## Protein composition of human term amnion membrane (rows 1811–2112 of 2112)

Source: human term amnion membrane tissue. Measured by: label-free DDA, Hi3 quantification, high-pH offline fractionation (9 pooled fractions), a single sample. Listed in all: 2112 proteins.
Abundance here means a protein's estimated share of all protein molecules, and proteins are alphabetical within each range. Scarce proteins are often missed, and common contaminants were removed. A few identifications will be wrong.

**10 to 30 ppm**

AASDHPPT
ABHD12
ACAA2
ACTR10
ADPRH
AGK
ALG2
ALG5
ANKFY1
AP3D1
ARFGAP3
ARFIP1
ARHGEF1
ATG3
ATP6AP1
ATP6V1C1
ATP6V1H
AUP1
BAG6
BAIAP2L1
CARMIL1
CARS1
CDC42BPB
CDC5L
CDK2/CDK3
CDK6
CHD4/CHD5/CHD3
CHMP2B
CHP1
CIRBP
COTL1
COX5B
CSDE1
CSH1/CSH2
CUL2
CYB5A
DDX60
DHRS4/DHRS4L1
DIAPH2
DLG1/DLG2
DNAJC8
DTX3L
DUT
EIF5B
EMC1
EMC2
ENOPH1
EPB41
EPS15
FAM177A1
FAM98A
FBLN5
FCGRT
FCHO2
FHIP2A/FHIP2B
FKBP15
FMR1
FNDC3B
FUBP3
FXR1
GALNS
GALNT3
GALNT6
GMPS
GOLGA3
GUSB
HCFC1
HDAC6
HDHD2
HRG
IMPA1
IRS2
ISOC2
KANK2
LLGL2
LPCAT1
LRPPRC
LSS
MEAK7
MEST
MRC1
MRE11
MYG1
NAA50
NDUFA10
NDUFA8
NGEF
NLRX1
NT5C2
NT5DC1
NUP160
NUP85
PAEP
PCK2
PCOLCE
PI4KA/PI4KAP2
PIN1
PLAA
PLEKHA6
PLXNB2
PML
POGLUT1
PON1/PON3
PPFIBP1/PPFIBP2
PPIH
PPOX
PPP3R1
PRKAG1/PRKAG2
PTPN23
PTPN6
QPCTL
RAB27B
RAB8B
RABGAP1/RABGAP1L
RABGGTA
RAD50
RAE1
RAP1GDS1
RHPN2
RPA1
S100P
SCRIB
SERPINA7
SERPINB7
SF1
SF3A1
SF3B1
SKIC3
SLC12A6/SLC12A4/SLC12A5
SLC27A1
SLC35B2
SLC4A1
SLITRK6/SLITRK5
SMCO3
SNTB2
SPINT1
SQOR
STRN
SYAP1
TATDN1
THUMPD1
TIMM8A
TIMP2
TJP1
TMEM87A
TNPO2
TNS4
TPR
TRIM16/TRIM16L
TSNAX
U2AF1
UACA
UAP1L1
UBAP2L
UBR4
UFSP2
UROD
USP47
USP7
VPS13C
WASHC2A/WASHC2C
WASHC5
XPOT
ZC3HAV1

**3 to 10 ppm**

ABAT
ABCD3
ACIN1
ACYP1
ADSS1
ALG11
ALPP
AMPD2
APP
ARHGAP17
ARHGEF16
ARMT1
BCAT2
BIN3
BNIPL
BROX
CAB39L
CBR4
CBX1
CKAP5
COG2
COMMD3
COMMD4
COPG2
COPZ2
CYBB
DAAM1
DAPK1
DCUN1D1
DDX5
DENND2D
DLGAP4
DNAJB3/DNAJB6/DNAJB7
DOCK1
DOCK6
DRG2
ECE1
ECPAS
EDC4
EEFSEC
ELMO2/ELMO1
EPHX1
EXOC2
FAHD2B/FAHD2A
FAP
FBXO3
FGF2
FLOT1
G3BP2
GALC
GFM1
GLT8D1
GNA13
GOLGA2
GTF2I
HINT3
HLA-B
HSD17B2
HSPBP1
HTRA1
IFIT1/IFIT1B
IGFALS
IPO9
IVL
JAGN1
LAMA2
MAN2A1
MANBA
MAOA
MAP1S
MCCC2
MET
MFF
MPC2
MRC2
MTOR
MTX1
MYD88
NAA25
NBEAL2
NFU1
NOP58
NUP133
NUP155
OSBPL3
OXA1L
P3H2
PANK4
PARP4
PDPR
PHKB
PIEZO1
PLCD3
PPIL3
PPP6R3
PRKAR1A
PRPSAP1
PRRC2C
PTPRA/PTPRE
RAB23
RAB3D
RIOX2
RND3
ROCK1
RPS6KA3/RPS6KA1/RPS6KA2/…
RSL1D1
SBF1
SCYL1
SEC11C
SELENBP1
SEMA7A
SLC44A1
SMARCA2/SMARCA4
SNRPA1
SNX12
SNX33
SPART
SRP54
SSRP1
STK10
STK38
STXBP1
TBC1D9B
TEX2
TOP2B/TOP2A
TOR1AIP2
TPP2
TRIM21
TRIO/KALRN
TRIP11
UCHL5
USP15
VAC14
WIPI2
XRN1
XRN2
ZFYVE21

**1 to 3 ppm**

ANKRD28